Mus musculus Pak4, Serine/threonine-protein kinase PAK 4 [Q8BTW9]

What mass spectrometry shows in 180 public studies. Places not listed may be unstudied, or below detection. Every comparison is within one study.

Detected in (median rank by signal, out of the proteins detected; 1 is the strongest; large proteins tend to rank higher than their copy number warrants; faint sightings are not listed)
• CGR8 cells	rank 420 of 6000 (1 study)
• thoracic aorta	rank 1200 of 7900 (1 study)
• pluripotent stem cells	rank 1300 of 7000 (1 study)
• intestinal organoids	rank 2000 of 5300 (2 studies, 1400 to 2600)
• podocytes	rank 2400 of 7400 (1 study)
• pancreatic cancer organoids	rank 2000 of 5100 (1 study)
• colon epithelial cells	rank 2500 of 7300 (2 studies, 2100 to 2800)
• lung adenocarcinoma cells	rank 2100 of 5500 (1 study)
• B16-F10 cells	rank 2500 of 7400 (1 study)
• hepatoma cells	rank 2700 of 8600 (1 study)
• spermatocytes	rank 2500 of 7000 (1 study)
• AML12 cells	rank 1900 of 4100 (3 studies, 1500 to 2100)
• MEF cells	rank 2200 of 5100 (1 study)
• embryonic stem cells	rank 2200 of 5000 (23 studies, middle half 1900 to 2600)
• somites	rank 2700 of 7500 (1 study)
• distal colon	rank 2400 of 6000 (1 study)
• anterior presomitic mesoderm	rank 2700 of 7500 (1 study)
• proximal colon	rank 2500 of 5900 (1 study)
• gastruloids	rank 2300 of 5000 (1 study)
• ML-1 cells	rank 2700 of 7000 (1 study)
• posterior presomitic mesoderm	rank 2800 of 7400 (1 study)
• blastocyst	rank 2300 of 4400 (3 studies, 1600 to 2300)
• spermatogonia	rank 2600 of 5900 (2 studies, 2600 to 2700)
• colon epithelium (Mus musculus with Citrobacter rodentium)	rank 2700 of 6300 (1 study)
• glomerulus	rank 2700 of 6300 (3 studies, 2700 to 4700)
• intestinal crypts	rank 2200 of 4100 (1 study)
• E0771 cells	rank 2700 of 6000 (1 study)
• head	rank 2700 of 5800 (1 study)
• ileum	rank 2800 of 6100 (1 study)
• intestinal epithelial cells	rank 3000 of 7300 (1 study)
• NIH-3T3 cells	rank 2800 of 6200 (2 studies, 2100 to 3600)
• LM3 cells	rank 2700 of 5800 (1 study)
• granulosa cells	rank 2000 of 3200 (1 study)
• pancreas	rank 3100 of 7400 (2 studies, 2000 to 4200)
• KP-1 cells	rank 2200 of 3600 (1 study)
• retinal progenitor cells	rank 2600 of 4700 (1 study)
• Paneth cells (Mus musculus with Salmonella enterica)	rank 2500 of 4600 (1 study)
• embryo	rank 2900 of 5700 (1 study)
• glomeruli	rank 3700 of 9700 (1 study)
• late 2-cell embryo	rank 2800 of 5200 (2 studies, 2700 to 2900)
• lung	rank 3000 of 6300 (13 studies, middle half 2500 to 3200)
• bone marrow inflammatory monocytes	rank 3100 of 6700 (1 study)
• Paneth cells	rank 2600 of 4600 (1 study)
• embryonic cerebral cortex	rank 3000 of 6200 (2 studies, 2400 to 3700)
• induced regulatory T cells	rank 2400 of 3800 (1 study)
• GT1-7 cells	rank 2400 of 3700 (1 study)
• KPK cells	rank 2400 of 3700 (1 study)
• neural stem cells	rank 3100 of 6200 (2 studies, 2300 to 4000)
• kidney glomerulus	rank 3800 of 8800 (1 study)
• small cell lung cancer cells	rank 3100 of 5700 (1 study)
• iKras PDAC cells	rank 2900 of 5100 (1 study)
• B16 cells	rank 3100 of 5600 (1 study)
• spinal cord stem cell cultures	rank 2900 of 4900 (1 study)
• embryo head	rank 3600 of 7400 (1 study)
• nucleus pulposus	rank 2800 of 4300 (1 study)
• late 1-cell embryo	rank 3100 of 5200 (2 studies, 2800 to 3400)
• kidney	rank 3500 of 6700 (10 studies, middle half 2200 to 4200)
• pancreatic cancer cells	rank 3600 of 7100 (1 study)
• embryonic fibroblasts	rank 3600 of 6900 (9 studies, middle half 3300 to 4500)
• small intestine epithelium	rank 3000 of 4900 (1 study)
• colon	rank 4000 of 8200 (4 studies, 3200 to 4700)
• round spermatids	rank 3700 of 7000 (1 study)
• pancreatic islets	rank 3800 of 7200 (4 studies, 2800 to 5200)
• brain endothelial cells	rank 3600 of 6400 (2 studies, 3400 to 3700)
• Hepa 1-6 cells	rank 3500 of 6100 (2 studies, 3000 to 4000)
• nucleus accumbens	rank 3300 of 5400 (1 study)
• cortical astrocytes	rank 3700 of 6500 (1 study)
• mIMCD-3 cells	rank 3300 of 5100 (2 studies, 2900 to 3700)
• stomach	rank 4100 of 7700 (3 studies, 3900 to 4700)
• MII oocytes	rank 3400 of 5200 (2 studies, 3300 to 3400)
• hepatocytes	rank 3900 of 7100 (2 studies, 3200 to 4600)
• cardiac outflow tract	rank 3700 of 6200 (1 study)
• cerebral cortex	rank 3700 of 6300 (1 study)
• large intestine	rank 4000 of 7300 (1 study)
• lung tumor	rank 3600 of 5500 (1 study)
• NSC-34 cells	rank 3900 of 6300 (1 study)
• retina	rank 3900 of 6500 (2 studies, 3600 to 4300)
• pancreatic epithelial cells	rank 3600 of 5400 (1 study)
• liver	rank 4000 of 6600 (15 studies, middle half 3300 to 4500)
• spleen	rank 4200 of 6600 (1 study)
• primary myoblasts	rank 4100 of 6000 (1 study)
• paw skin	rank 4400 of 6900 (2 studies, 4300 to 4500)
• cortical neurons	rank 4400 of 6900 (1 study)
• activated B cells	rank 4700 of 7800 (2 studies, 4000 to 5400)
• brain	rank 4800 of 8000 (4 studies, 3900 to 5500)
• CD8+ T cells	rank 4700 of 7700 (1 study)
• C2C12 cells	rank 4600 of 7200 (1 study)
• kidney tubules	rank 4400 of 6600 (1 study)
• blood progenitor cells	rank 5000 of 8300 (1 study)
• testis	rank 4900 of 7800 (4 studies, 3600 to 6100)
• muscle stem cells	rank 4600 of 6900 (1 study)
• small intestine	rank 4700 of 6900 (1 study)
• MIN6 cells	rank 5200 of 8300 (1 study)
• dorsal root ganglion	rank 5400 of 8800 (2 studies, 5000 to 5700)
• fibroblasts	rank 5200 of 7900 (1 study)
• intestine	rank 5300 of 8000 (1 study)
• striatum	rank 6000 of 8800 (1 study)

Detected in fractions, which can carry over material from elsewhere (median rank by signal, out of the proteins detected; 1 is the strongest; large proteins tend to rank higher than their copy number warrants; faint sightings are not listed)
• embryonic stem cells, chromatin	rank 750 of 2900 (1 study)
• brain endothelial cells, extracellular vesicles	rank 1200 of 4900 (1 study)
• embryonic stem cells, nucleus	rank 1600 of 6700 (1 study)
• pluripotent stem cells, chromatin	rank 1500 of 5600 (1 study)

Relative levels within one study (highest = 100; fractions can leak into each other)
• blastocyst 100, morula 73, late 2-cell embryo 71, 8-cell embryo 68, down to MII oocytes 43
• fractions of neural stem cells: nucleus 100, whole 44, cytosol 28
• fractions of 4T1 cells: small extracellular vesicles 100, large extracellular vesicles 45, blebbisomes 40, motile vesicles 31, down to 2800 g pellet 11

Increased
• B cells purified from lymph nodes of adult C57BL/6 mice | anti-CD40 + IL-4 (40 h) vs naive | 6x (n=3)
• B cells purified from lymph nodes of adult C57BL/6 mice | anti-IgM + anti-CD40 + IL-4 (40 h) vs naive | 6.6x (n=3)
• B cells purified from lymph nodes of adult C57BL/6 mice | anti-IgM + IL-4 (40 h) vs naive | 11x (n=3)
• CD8+ T cells from wild-type mice | CD3/CD28 stimulation for 48 h vs not stimulated, Foxk1 knockout | 1.6x (n=4)
• mouse embryonic fibroblasts and early iPSC colonies during reprogramming with Yamanaka factors | day 3 vs day 0 of reprogramming, wild-type | 3x (n=3)
• mouse embryonic fibroblasts and early iPSC colonies during reprogramming with Yamanaka factors | day 3 vs day 0 of reprogramming, CYLD-deficient | 1.9x (n=3)
• immortalized mouse embryonic fibroblasts | Lonp1 siRNA knockdown vs non-targeting siRNA, both in Clpp knockout cells | quantified only in CLPP KO + LONP1 KD (n=3)
• cultured mouse keratinocytes co-cultured with dermal fibroblasts | Foxn1 overexpression vs GFP control, both in normoxia | 1.8x
• cultured mouse keratinocytes co-cultured with dermal fibroblasts | Foxn1 overexpression vs GFP control, both in hypoxia | 1.5x
• sorted male germ cells from mouse testis | early pachytene vs zygotene spermatocytes | 1.5x (n=3)
• in vitro polarised CD4+ T cells from spleen and lymph nodes of mice | HDAC1 knockout vs wild type, under classical Th2 polarisation | 1.3x (n=4)

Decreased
• primary B cells from mouse lymph nodes, activated in culture | rapamycin vs no rapamycin, both with anti-IgM + anti-CD40 + IL-4 | quantified only in IgM+CD40+IL-4 (n=3)
• EpCAM+ colonic epithelial cells sorted from distal colon of C57BL/6 mice | wild-type C. rodentium-attached cells (6 dpi) vs uninfected | 1.4x (n=3)
• EpCAM+ colonic epithelial cells sorted from distal colon of C57BL/6 mice | CRM12 C. rodentium-attached cells (6 dpi) vs uninfected | 1.4x (n=3)
• mouse embryonic fibroblasts and early iPSC colonies during reprogramming with Yamanaka factors | CYLD-deficient vs wild-type, day 3 of reprogramming | 2.3x (n=3)
• immortalized mouse embryonic fibroblasts | Clpp knockout vs control, both with non-targeting siRNA | quantified only in control (n=3)
• mouse embryonic stem cells (E14TG2a) differentiated towards epiblast-like cells | 48 h of epiblast-like cell induction vs untreated | 1.6x (n=4)
• mouse embryonic stem cells (E14TG2a) differentiated towards epiblast-like cells | 72 h of epiblast-like cell induction vs untreated | 1.6x (n=4)
• epiblast-like cells differentiated for 48 h from mouse J1 embryonic stem cells vs naive mouse J1 embryonic stem cells cultured in 2i/LIF | epiblast-like cells (48 h differentiation) vs naive embryonic stem cells, both wild type | 1.6x (n=3)
• mouse embryonic stem cell-derived gastruloids | 48 h vs 0 h | 1.6x (n=3)
• mouse embryonic stem cell-derived gastruloids | 72 h vs 0 h | 1.9x (n=3)
• mouse embryonic stem cell-derived gastruloids | 96 h vs 0 h | 2x (n=3)
• cultured primary mouse mast cells | IL-4 and IL-33 vs untreated | 1.7x (n=4)
• cultured primary mouse mast cells | IgE, IL-4 and IL-33 vs untreated | 1.8x (n=4)
• oocyte-like cells (mini-oocytes) induced in culture from mouse embryonic stem cells vs fully grown oocytes collected from ovaries of mice | 4F mini-oocytes (day 21) vs in vivo fully grown oocytes | 1.8x (n=3)

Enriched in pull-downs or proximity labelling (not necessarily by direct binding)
• biotinylated proteins captured from hippocampal CA1 pyramidal neurons of mice | Homer1 intrabody-TurboID vs control TurboID | quantified only in Homer1-TurboID (n=4)
• anti-PROX1 and control IgG chromatin pull-downs from crosslinked nuclear extracts of liver of adult C57BL/6N mice | PROX1 pull-down vs control IgG | quantified only in PROX1 (n=4)
• chromatin immunoprecipitates from formaldehyde-crosslinked lung of C57BL/6N mice | CLOCK pull-down vs IgG control, ZT4 | 2.4x (n=3)
• chromatin immunoprecipitates from formaldehyde-crosslinked lung of C57BL/6N mice | BMAL1 pull-down vs IgG control, ZT7 | 2.2x (n=3)
• RIME antibody pull-downs from mouse Neuro-2a cells | anti-ARGLU1 pull-down vs IgG, both vehicle-treated | 15x (n=2)

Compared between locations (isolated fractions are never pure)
• extracellular vesicles from mouse 4T1 breast cancer cells | MoVes vs small EVs | 2.9x lower (n=3)
• extracellular vesicles from mouse 4T1 breast cancer cells | MoVes vs large EVs | 1.6x lower (n=3)
• Mus musculus | cTECs vs mTECs | 1.3x lower (n=3)
• FACS-sorted cells from mouse embryonic stem cell-derived gastruloids | BFP-positive vs reporter-negative cells | 1.7x higher (n=3)
• FACS-sorted cells from mouse embryonic stem cell-derived gastruloids | RFP-positive vs reporter-negative cells | 1.6x higher (n=3)
• Mus musculus | kidney vs brain | 1.4x higher (n=2)
• Mus musculus nuclear extract | lung vs liver, ZT7 | 1.5x higher (n=3)
• Mus musculus nuclear extract | lung vs liver, ZT10 | 2.8x higher (n=3)
• mouse neural stem cells | nucleus vs whole cell input | 2.3x higher (n=4)
• mouse neural stem cells | nucleus vs cytosol | 3.5x higher (n=4)

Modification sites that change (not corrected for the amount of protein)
• S104 phosphorylation (Q8BTW9): mouse 3T3-L1 adipocytes differentiated in culture | dexamethasone vs untreated, both unstimulated | 2.7x lower (n=4)
• S148 phosphorylation (Q8BTW9): mouse embryonic stem cells (E14TG2a) differentiated towards epiblast-like cells | 72 h of epiblast-like cell induction vs untreated | 5.5x lower (n=4)
• S181 phosphorylation (Q8BTW9): mouse 3T3-L1 adipocytes differentiated in culture | dexamethasone vs untreated, both insulin-stimulated | 3x lower (n=4)
• S181 phosphorylation (Q8BTW9): mouse 3T3-L1 adipocytes differentiated in culture | TNF vs untreated, both insulin-stimulated | 1.6x higher (n=4)
• S181 phosphorylation (Q8BTW9): mouse 3T3-L1 adipocytes differentiated in culture | dexamethasone vs untreated, both unstimulated | 3.5x lower (n=4)
• S181 phosphorylation (Q8BTW9): mouse Ba/F3 pro-B cells expressing JAK2 | JAK2 V617F vs wild-type JAK2, both untreated | 2.1x lower (n=4)
• S257 phosphorylation (Q8BTW9): mouse NIH3T3 cell clones stably expressing human Erk1 | BVD-523 vs no inhibitor, Erk1 R84S, day 3 | 1.9x lower (n=3)
• S266 phosphorylation (Q8BTW9): mouse NIH3T3 cell clones stably expressing human Erk1 | day 3 vs day 1 after plating, Erk1 R84H | 1.9x lower (n=3)
• S293 phosphorylation (Q8BTW9): ULK1/ULK2 double knockout mouse embryonic fibroblasts | HBSS starvation (1 h) vs fed DMEM, in ULK1-re-expressing cells | 1.8x higher (n=5)